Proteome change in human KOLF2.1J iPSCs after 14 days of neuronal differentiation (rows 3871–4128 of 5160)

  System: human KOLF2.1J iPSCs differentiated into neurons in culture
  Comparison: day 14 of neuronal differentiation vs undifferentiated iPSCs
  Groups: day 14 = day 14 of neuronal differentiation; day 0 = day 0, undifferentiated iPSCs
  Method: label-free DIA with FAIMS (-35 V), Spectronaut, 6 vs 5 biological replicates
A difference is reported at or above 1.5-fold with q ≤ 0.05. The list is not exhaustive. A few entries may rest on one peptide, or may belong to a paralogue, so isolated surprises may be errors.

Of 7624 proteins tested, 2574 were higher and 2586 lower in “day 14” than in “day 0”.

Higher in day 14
  TTC13 – Tetratricopeptide repeat protein 13 [2.1-fold, q=0.0009]
  EXOC5 – Exocyst complex component 5 [2.1-fold, q=2e-10]
  EEA1 – Early endosome antigen 1 [2.1-fold, q=2e-09]
  PPP1CB – Serine/threonine-protein phosphatase PP1-beta catalytic subunit [2.1-fold, q=8e-06]
  FAM83E – Protein FAM83E [2.1-fold, q=0.01]
  TSPAN3 – Tetraspanin-3 [2.1-fold, q=1e-05]
  GOLGA3 – Golgin subfamily A member 3 [2.1-fold, q=6e-09]
  MGRN1 – E3 ubiquitin-protein ligase MGRN1 [2.1-fold, q=2e-08]
  CBFA2T2 – Protein CBFA2T2 [2.1-fold, q=1e-05]
  PREP – Prolyl endopeptidase [2.1-fold, q=1e-10]
  SLC12A7 – Solute carrier family 12 member 7 [2.1-fold, q=0.006]
  PPP2R5D – Serine/threonine-protein phosphatase 2A 56 kDa regulatory subunit delta isoform [2.1-fold, q=5e-11]
  ACAD8 – Isobutyryl-CoA dehydrogenase, mitochondrial [2.1-fold, q=6e-09]
  GNAI2 – Guanine nucleotide-binding protein G(i) subunit alpha-2 [2.1-fold, q=2e-11]
  NMNAT1 – Nicotinamide/nicotinic acid mononucleotide adenylyltransferase 1 [2.1-fold, q=2e-06]
  ACTG1 – Actin, cytoplasmic 2 [2.1-fold, q=3e-05]
  OPA1 – Dynamin-like GTPase OPA1, mitochondrial [2.1-fold, q=5e-11]
  KCTD12 – BTB/POZ domain-containing protein KCTD12 [2.1-fold, q=6e-10]
  G6PD – Glucose-6-phosphate 1-dehydrogenase [2.1-fold, q=3e-10]
  ECI1 – Enoyl-CoA delta isomerase 1, mitochondrial [2.1-fold, q=0.001]
  CS – Citrate synthase, mitochondrial [2.1-fold, q=1e-09]
  COX5A – Cytochrome c oxidase subunit 5A, mitochondrial [2.1-fold, q=0.01]
  DDT – D-dopachrome decarboxylase [2.1-fold, q=3e-05]
  GNAI3 – Guanine nucleotide-binding protein G(i) subunit alpha-3 [2.1-fold, q=5e-06]
  POLG2 – DNA polymerase subunit gamma-2 [2.1-fold, q=0.0004]
  SLC25A25 – Mitochondrial adenyl nucleotide antiporter SLC25A25 [2.1-fold, q=8e-05]
  TP53I3 – Quinone oxidoreductase PIG3 [2.1-fold, q=1e-07]
  PFDN6 – Prefoldin subunit 6 [2.1-fold, q=2e-05]
  WDR91 – WD repeat-containing protein 91 [2.1-fold, q=5e-07]
  RTCA – RNA 3'-terminal phosphate cyclase [2.1-fold, q=1e-09]
  RICTOR – Rapamycin-insensitive companion of mTOR [2.1-fold, q=0.0001]
  DCUN1D3 – DCN1-like protein 3 [2.1-fold, q=1e-07]
  OXCT1 – Succinyl-CoA:3-ketoacid coenzyme A transferase 1, mitochondrial [2.1-fold, q=0.0003]
  CRYZL1 – Quinone oxidoreductase-like protein 1 [2.1-fold, q=0.0007]
  ARL15 – ADP-ribosylation factor-like protein 15 [2.1-fold, q=0.0002]
  SELL – L-selectin [2.1-fold, q=3e-09]
  PLBD2 – Putative phospholipase B-like 2 [2.1-fold, q=7e-09]
  DENND4B – DENN domain-containing protein 4B [2.1-fold, q=0.0002]
  AKAP9 – A-kinase anchor protein 9 [2.1-fold, q=5e-07]
  BRK1 – Protein BRICK1 [2.1-fold, q=0.002]
  GPAA1 – GPI-anchor transamidase component GPAA1 [2.1-fold, q=4e-08]
  SPATA2 – Spermatogenesis-associated protein 2 [2.1-fold, q=0.005]
  PHAF1 – Phagosome assembly factor 1 [2.1-fold, q=0.0003]
  NSD3 – Histone-lysine N-methyltransferase NSD3 [2.1-fold, q=1e-06]
  GPATCH11 – G patch domain-containing protein 11 [2.1-fold, q=0.002]
  PPP1R17 – Protein phosphatase 1 regulatory subunit 17 [2.1-fold, q=1e-05]
  SLK – STE20-like serine/threonine-protein kinase [2.1-fold, q=3e-08]
  HNRNPUL2 – Heterogeneous nuclear ribonucleoprotein U-like protein 2 [2.1-fold, q=3e-06]
  CELSR2 – Cadherin EGF LAG seven-pass G-type receptor 2 [2.1-fold, q=1e-05]
  FAM8A1 – Protein FAM8A1 [2.1-fold, q=1e-05]
  SUMF1 – Formylglycine-generating enzyme [2.1-fold, q=0.04]
  TES – Testin [2.1-fold, q=3e-06]
  PI4K2B – Phosphatidylinositol 4-kinase type 2-beta [2.1-fold, q=6e-09]
  AADAT – Kynurenine/alpha-aminoadipate aminotransferase, mitochondrial [2.1-fold, q=0.005]
  CTTNBP2 – Cortactin-binding protein 2 [2.1-fold, q=2e-06]
  GSTP1 – Glutathione S-transferase P [2.1-fold, q=6e-09]
  SPTAN1 – Spectrin alpha chain, non-erythrocytic 1 [2.1-fold, q=1e-06]
  CLSTN3 – Calsyntenin-3 [2.1-fold, q=0.009]
  HDHD3 – Haloacid dehalogenase-like hydrolase domain-containing protein 3 [2.1-fold, q=0.001]
  KBTBD6 – Kelch repeat and BTB domain-containing protein 6 [2.1-fold, q=6e-06]
  KLHL3 – Kelch-like protein 3 [2.1-fold, q=0.0007]
  YWHAQ – 14-3-3 protein theta [2.1-fold, q=0.0001]
  UNK – RING finger protein unkempt homolog [2.1-fold, q=3e-07]
  KLHL11 – Kelch-like protein 11 [2.1-fold, q=0.0003]
  QDPR – Dihydropteridine reductase [2.1-fold, q=1e-09]
  ACTR2 – Actin-related protein 2 [2.1-fold, q=8e-11]
  PREPL – Prolyl endopeptidase-like [2.1-fold, q=4e-08]
  VPS35 – Vacuolar protein sorting-associated protein 35 [2.1-fold, q=1e-08]
  UBE2L6 – Ubiquitin/ISG15-conjugating enzyme E2 L6 [2.1-fold, q=0.0001]
  OSBPL7 – Oxysterol-binding protein-related protein 7 [2.1-fold, q=0.0007]
  MRPL1 – Large ribosomal subunit protein uL1m [2.1-fold, q=0.0001]
  WDR26 – WD repeat-containing protein 26 [2.1-fold, q=9e-07]
  DECR2 – Peroxisomal 2,4-dienoyl-CoA reductase [(3E)-enoyl-CoA-producing] [2.1-fold, q=0.02]
  DOCK4 – Dedicator of cytokinesis protein 4 [2.1-fold, q=4e-07]
  IMPDH1 – Inosine-5'-monophosphate dehydrogenase 1 [2.1-fold, q=6e-08]
  STIL – SCL-interrupting locus protein [2.1-fold, q=0.009]
  NHEJ1 – Non-homologous end-joining factor 1 [2.1-fold, q=9e-08]
  ATP5MJ – ATP synthase F(0) complex subunit j, mitochondrial [2.1-fold, q=4e-05]
  CSK – Tyrosine-protein kinase CSK [2.1-fold, q=1e-08]
  TOMM70 – Mitochondrial import receptor subunit TOM70 [2.1-fold, q=6e-11]
  SLC25A13 – Electrogenic aspartate/glutamate antiporter SLC25A13, mitochondrial [2.1-fold, q=6e-10]
  TMED4 – Transmembrane emp24 domain-containing protein 4 [2-fold, q=3e-07]
  SLC25A46 – Mitochondrial outer membrane protein SLC25A46 [2-fold, q=0.03]
  TTC19 – Tetratricopeptide repeat protein 19, mitochondrial [2-fold, q=0.003]
  CPT2 – Carnitine O-palmitoyltransferase 2, mitochondrial [2-fold, q=1e-09]
  DNAJA4 – DnaJ homolog subfamily A member 4 [2-fold, q=8e-05]
  CASP3 – Caspase-3 [2-fold, q=5e-06]
  IDH1 – Isocitrate dehydrogenase [NADP] cytoplasmic [2-fold, q=3e-07]
  VPS25 – Vacuolar protein-sorting-associated protein 25 [2-fold, q=0.005]
  ACSL4 – Long-chain-fatty-acid--CoA ligase 4 [2-fold, q=5e-10]
  ASS1 – Argininosuccinate synthase [2-fold, q=1e-09]
  PPM1F – Protein phosphatase 1F [2-fold, q=4e-05]
  NUDT10 – Diphosphoinositol polyphosphate phosphohydrolase 3-alpha [2-fold, q=0.0007]
  EXOC2 – Exocyst complex component 2 [2-fold, q=3e-08]
  GOLT1B – Vesicle transport protein GOT1B [2-fold, q=6e-05]
  IDH3G – Isocitrate dehydrogenase [NAD] subunit gamma, mitochondrial [2-fold, q=0.005]
  ARMC1 – Armadillo repeat-containing protein 1 [2-fold, q=1e-07]
  TMEM120A – Transmembrane protein 120A [2-fold, q=0.05]
  ERLEC1 – Endoplasmic reticulum lectin 1 [2-fold, q=1e-07]
  FUNDC2 – FUN14 domain-containing protein 2 [2-fold, q=0.0002]
  ZDHHC5 – Palmitoyltransferase ZDHHC5 [2-fold, q=2e-09]
  AKAP10 – A-kinase anchor protein 10, mitochondrial [2-fold, q=0.0003]
  MT-CO1 – Cytochrome c oxidase subunit 1 [2-fold, q=3e-06]
  RASA1 – Ras GTPase-activating protein 1 [2-fold, q=6e-09]
  PPP2R5C – Serine/threonine-protein phosphatase 2A 56 kDa regulatory subunit gamma isoform [2-fold, q=7e-06]
  PLCG1 – 1-phosphatidylinositol 4,5-bisphosphate phosphodiesterase gamma-1 [2-fold, q=6e-10]
  NIPSNAP2 – Protein NipSnap homolog 2 [2-fold, q=0.01]
  CBLB – E3 ubiquitin-protein ligase CBL-B [2-fold, q=2e-05]
  HEBP2 – Heme-binding protein 2 [2-fold, q=8e-06]
  REEP5 – Receptor expression-enhancing protein 5 [2-fold, q=6e-09]
  PCDHB5 – Protocadherin beta-5 [2-fold, q=0.001]
  DIABLO – Diablo IAP-binding mitochondrial protein [2-fold, q=1e-05]
  GGH – Gamma-glutamyl hydrolase [2-fold, q=5e-08]
  ARF5 – ADP-ribosylation factor 5 [2-fold, q=0.0004]
  CHMP5 – Charged multivesicular body protein 5 [2-fold, q=0.0004]
  CAB39 – Calcium-binding protein 39 [2-fold, q=5e-08]
  PDHA1 – Pyruvate dehydrogenase E1 component subunit alpha, somatic form, mitochondrial [2-fold, q=8e-11]
  TPP1 – Tripeptidyl-peptidase 1 [2-fold, q=1e-05]
  GABARAPL2 – Gamma-aminobutyric acid receptor-associated protein-like 2 [2-fold, q=0.0007]
  SEC61B – Protein transport protein Sec61 subunit beta [2-fold, q=2e-05]
  MORC4 – MORC family CW-type zinc finger protein 4 [2-fold, q=0.02]
  ATE1 – Arginyl-tRNA--protein transferase 1 [2-fold, q=0.0002]
  GGA1 – ADP-ribosylation factor-binding protein GGA1 [2-fold, q=8e-08]
  PTDSS2 – Phosphatidylserine synthase 2 [2-fold, q=0.005]
  APPL2 – DCC-interacting protein 13-beta [2-fold, q=2e-08]
  SCAI – Protein SCAI [2-fold, q=2e-08]
  ARRB2 – Beta-arrestin-2 [2-fold, q=0.0005]
  CKAP4 – Cytoskeleton-associated protein 4 [2-fold, q=2e-09]
  ACVR2A – Activin receptor type-2A [2-fold, q=1e-05]

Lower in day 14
  CABIN1 – Calcineurin-binding protein cabin-1 [2-fold, q=0.008]
  RSRC2 – Arginine/serine-rich coiled-coil protein 2 [2-fold, q=5e-05]
  CPSF1 – Cleavage and polyadenylation specificity factor subunit 1 [2-fold, q=8e-10]
  MYH1 – Myosin-1 [2-fold, q=2e-05]
  MDM1 – Nuclear protein MDM1 [2-fold, q=0.02]
  CHST14 – Carbohydrate sulfotransferase 14 [2-fold, q=0.05]
  RAPGEF6 – Rap guanine nucleotide exchange factor 6 [2-fold, q=0.0006]
  SNRPC – U1 small nuclear ribonucleoprotein C [2-fold, q=0.002]
  NELFA – Negative elongation factor A [2-fold, q=2e-09]
  NACA – Nascent polypeptide-associated complex subunit alpha, muscle-specific form [2-fold, q=4e-05]
  NSUN2 – RNA cytosine C(5)-methyltransferase NSUN2 [2-fold, q=1e-09]
  SNRPA1 – U2 small nuclear ribonucleoprotein A' [2-fold, q=8e-10]
  MTARC1 – Mitochondrial amidoxime-reducing component 1 [2-fold, q=7e-07]
  DEK – Protein DEK [2-fold, q=1e-07]
  HMCES – Abasic site processing protein HMCES [2-fold, q=6e-08]
  SF1 – Splicing factor 1 [2-fold, q=7e-06]
  GOLGB1 – Golgin subfamily B member 1 [2-fold, q=3e-06]
  MPHOSPH8 – M-phase phosphoprotein 8 [2-fold, q=0.002]
  MAP3K1 – Mitogen-activated protein kinase kinase kinase 1 [2-fold, q=0.02]
  CILP2 – Cartilage intermediate layer protein 2 [2-fold, q=0.003]
  UBE2H – Ubiquitin-conjugating enzyme E2 H [2-fold, q=2e-06]
  MAP4K3 – Mitogen-activated protein kinase kinase kinase kinase 3 [2-fold, q=0.002]
  PPP4R3A – Serine/threonine-protein phosphatase 4 regulatory subunit 3A [2-fold, q=9e-09]
  STON1 – Stonin-1 [2-fold, q=0.01]
  CHLSN – Protein cholesin [2-fold, q=3e-09]
  NME7 – Nucleoside diphosphate kinase homolog 7 [2-fold, q=0.0001]
  LRRC41 – Leucine-rich repeat-containing protein 41 [2-fold, q=8e-07]
  EIF2A – Eukaryotic translation initiation factor 2A [2-fold, q=5e-10]
  SCO1 – Protein SCO1 homolog, mitochondrial [2-fold, q=0.0004]
  PCNP – PEST proteolytic signal-containing nuclear protein [2-fold, q=4e-09]
  TACC1 – Transforming acidic coiled-coil-containing protein 1 [2-fold, q=0.04]
  PEX1 – Peroxisomal ATPase PEX1 [2-fold, q=2e-06]
  ASAP3 – Arf-GAP with SH3 domain, ANK repeat and PH domain-containing protein 3 [2-fold, q=0.008]
  SMPD4 – Sphingomyelin phosphodiesterase 4 [1.9-fold, q=3e-08]
  SNW1 – SNW domain-containing protein 1 [1.9-fold, q=4e-11]
  TMEM209 – Transmembrane protein 209 [1.9-fold, q=5e-07]
  TBL1XR1 – F-box-like/WD repeat-containing protein TBL1XR1 [1.9-fold, q=0.004]
  AQR – RNA helicase aquarius [1.9-fold, q=8e-07]
  SLC2A1 – Solute carrier family 2, facilitated glucose transporter member 1 [1.9-fold, q=0.003]
  PWP1 – Periodic tryptophan protein 1 homolog [1.9-fold, q=9e-08]
  CPOX – Oxygen-dependent coproporphyrinogen-III oxidase, mitochondrial [1.9-fold, q=7e-07]
  EXOSC6 – Exosome complex component MTR3 [1.9-fold, q=4e-09]
  SLTM – SAFB-like transcription modulator [1.9-fold, q=2e-05]
  PRRC2A – Protein PRRC2A [1.9-fold, q=1e-09]
  SRRM1 – Serine/arginine repetitive matrix protein 1 [1.9-fold, q=2e-08]
  LAS1L – Ribosomal biogenesis protein LAS1L [1.9-fold, q=1e-08]
  WAC – WW domain-containing adapter protein with coiled-coil [1.9-fold, q=0.001]
  TSKU – Tsukushi [1.9-fold, q=0.04]
  PDS5A – Sister chromatid cohesion protein PDS5 homolog A [1.9-fold, q=1e-08]
  ASNS – Asparagine synthetase [glutamine-hydrolyzing] [1.9-fold, q=7e-11]
  EYA3 – Protein phosphatase EYA3 [1.9-fold, q=2e-05]
  IP6K1 – Inositol hexakisphosphate kinase 1 [1.9-fold, q=0.02]
  UBAP1 – Ubiquitin-associated protein 1 [1.9-fold, q=0.0003]
  ASCC2 – Activating signal cointegrator 1 complex subunit 2 [1.9-fold, q=3e-07]
  SURF2 – Surfeit locus protein 2 [1.9-fold, q=0.0002]
  CHMP2A – Charged multivesicular body protein 2a [1.9-fold, q=0.0004]
  TOP3B – DNA topoisomerase 3-beta-1 [1.9-fold, q=9e-09]
  RPL9 – Large ribosomal subunit protein uL6 [1.9-fold, q=2e-05]
  NUP214 – Nuclear pore complex protein Nup214 [1.9-fold, q=1e-07]
  RINT1 – RAD50-interacting protein 1 [1.9-fold, q=3e-05]
  ETF1 – Eukaryotic peptide chain release factor subunit 1 [1.9-fold, q=4e-10]
  SCAF8 – SR-related and CTD-associated factor 8 [1.9-fold, q=9e-08]
  SIN3A – Paired amphipathic helix protein Sin3a [1.9-fold, q=2e-08]
  CYP20A1 – Cytochrome P450 20A1 [1.9-fold, q=6e-06]
  RTF2 – Replication termination factor 2 [1.9-fold, q=1e-08]
  LRRN1 – Leucine-rich repeat neuronal protein 1 [1.9-fold, q=4e-07]
  TFRC – Transferrin receptor protein 1 [1.9-fold, q=1e-09]
  OTUD4 – OTU domain-containing protein 4 [1.9-fold, q=0.01]
  NUMA1 [1.9-fold, q=3e-09]
  PLOD1 – Procollagen-lysine,2-oxoglutarate 5-dioxygenase 1 [1.9-fold, q=2e-08]
  ZNF784 – Zinc finger protein 784 [1.9-fold, q=0.0004]
  USP42 – Ubiquitin carboxyl-terminal hydrolase 42 [1.9-fold, q=1e-06]
  MRPL47 – Large ribosomal subunit protein uL29m [1.9-fold, q=0.02]
  NOSIP – Nitric oxide synthase-interacting protein [1.9-fold, q=3e-07]
  NOMO3/NOMO2 – BOS complex subunit NOMO3 [1.9-fold, q=2e-06]
  NAT2 – Arylamine N-acetyltransferase 2 [1.9-fold, q=0.03]
  SRBD1 – S1 RNA-binding domain-containing protein 1 [1.9-fold, q=0.0005]
  PRKAR1A – cAMP-dependent protein kinase type I-alpha regulatory subunit [1.9-fold, q=6e-08]
  ZMYM6 – Zinc finger MYM-type protein 6 [1.9-fold, q=0.04]
  COMMD1 – COMM domain-containing protein 1 [1.9-fold, q=0.0006]
  GADD45GIP1 – Large ribosomal subunit protein mL64 [1.9-fold, q=2e-07]
  METTL2B – tRNA N(3)-cytidine methyltransferase METTL2B [1.9-fold, q=0.0004]
  COPS7A – COP9 signalosome complex subunit 7a [1.9-fold, q=0.003]
  CSDE1 – Cold shock domain-containing protein E1 [1.9-fold, q=7e-10]
  ATXN2L – Ataxin-2-like protein [1.9-fold, q=8e-10]
  ATP2A3 – Sarcoplasmic/endoplasmic reticulum calcium ATPase 3 [1.9-fold, q=0.0005]
  RPS9 – Small ribosomal subunit protein uS4 [1.9-fold, q=2e-06]
  POLR3B – DNA-directed RNA polymerase III subunit RPC2 [1.9-fold, q=0.009]
  MIOS – GATOR2 complex protein MIOS [1.9-fold, q=6e-08]
  MIX23 – Protein MIX23 [1.9-fold, q=6e-05]
  PFKFB2 – 6-phosphofructo-2-kinase/fructose-2,6-bisphosphatase 2 [1.9-fold, q=0.01]
  MRM3 – rRNA methyltransferase 3, mitochondrial [1.9-fold, q=3e-08]
  ERMP1 – Endoplasmic reticulum metallopeptidase 1 [1.9-fold, q=4e-09]
  SMARCD1 – SWI/SNF-related matrix-associated actin-dependent regulator of chromatin subfamily D member 1 [1.9-fold, q=1e-06]
  RNF40 – E3 ubiquitin-protein ligase BRE1B [1.9-fold, q=2e-09]
  KLHL12 – Kelch-like protein 12 [1.9-fold, q=0.001]
  PSMG2 – Proteasome assembly chaperone 2 [1.9-fold, q=0.0006]
  FGFR1 – Fibroblast growth factor receptor 1 [1.9-fold, q=0.0005]
  RPRD1A – Regulation of nuclear pre-mRNA domain-containing protein 1A [1.9-fold, q=4e-06]
  CTCF – Transcriptional repressor CTCF [1.9-fold, q=0.001]
  MED27 – Mediator of RNA polymerase II transcription subunit 27 [1.9-fold, q=2e-05]
  B4GALT4 – Beta-1,4-galactosyltransferase 4 [1.9-fold, q=0.002]
  XPO1 – Exportin-1 [1.9-fold, q=3e-05]
  SUGP1 – SURP and G-patch domain-containing protein 1 [1.9-fold, q=1e-06]
  NLRX1 – NLR family member X1 [1.9-fold, q=0.001]
  NCSTN – Nicastrin [1.9-fold, q=0.0002]
  KARS1 – Lysine--tRNA ligase [1.9-fold, q=3e-06]
  CMBL – Carboxymethylenebutenolidase homolog [1.9-fold, q=0.003]
  COPE – Coatomer subunit epsilon [1.9-fold, q=9e-06]
  DHCR24 – Delta(24)-sterol reductase [1.9-fold, q=1e-08]
  SSBP3 – Single-stranded DNA-binding protein 3 [1.9-fold, q=0.01]
  VPS72 – Vacuolar protein sorting-associated protein 72 homolog [1.9-fold, q=7e-05]
  PRMT5 – Protein arginine N-methyltransferase 5 [1.9-fold, q=3e-08]
  IQCB1 – IQ calmodulin-binding motif-containing protein 1 [1.9-fold, q=0.04]
  KDM1A – Lysine-specific histone demethylase 1A [1.9-fold, q=6e-09]
  PNKP – Bifunctional polynucleotide phosphatase/kinase [1.9-fold, q=4e-07]
  PYCR2 – Pyrroline-5-carboxylate reductase 2 [1.9-fold, q=2e-09]
  TIMM29 – Mitochondrial import inner membrane translocase subunit Tim29 [1.9-fold, q=0.007]
  MRPL42 – Large ribosomal subunit protein mL42 [1.9-fold, q=0.0001]
  PPP4R2 – Serine/threonine-protein phosphatase 4 regulatory subunit 2 [1.9-fold, q=1e-07]
  PRPF4 – U4/U6 small nuclear ribonucleoprotein Prp4 [1.9-fold, q=1e-10]
  LRWD1 – Leucine-rich repeat and WD repeat-containing protein 1 [1.9-fold, q=3e-07]
  SREK1 – Splicing regulatory glutamic acid and lysine rich protein 1 [1.9-fold, q=0.0006]
  CUEDC2 – CUE domain-containing protein 2 [1.9-fold, q=7e-05]
  AP3S2 – AP-3 complex subunit sigma-2 [1.9-fold, q=0.0002]
  SEH1L – Nucleoporin SEH1 [1.9-fold, q=0.0002]
  ZCCHC10 – Zinc finger CCHC domain-containing protein 10 [1.9-fold, q=5e-06]
  EIF1AD – Probable RNA-binding protein EIF1AD [1.9-fold, q=0.001]
  SLC25A17 – Peroxisomal membrane protein PMP34 [1.9-fold, q=7e-08]